Trypanosoma cruzi C4B63_78g44 Putative proteasome regulatory non-ATPase subunit [A0A2V2V1D2]

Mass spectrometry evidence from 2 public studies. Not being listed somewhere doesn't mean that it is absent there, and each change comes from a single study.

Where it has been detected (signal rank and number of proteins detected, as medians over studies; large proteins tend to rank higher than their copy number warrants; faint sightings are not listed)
trypomastigotes: rank 540 of 2300 (1 study)
cultured cells: rank 710 of 3200 (1 study)
cultured cells (Trypanosoma cruzi with Rattus norvegicus): rank 790 of 3100 (1 study)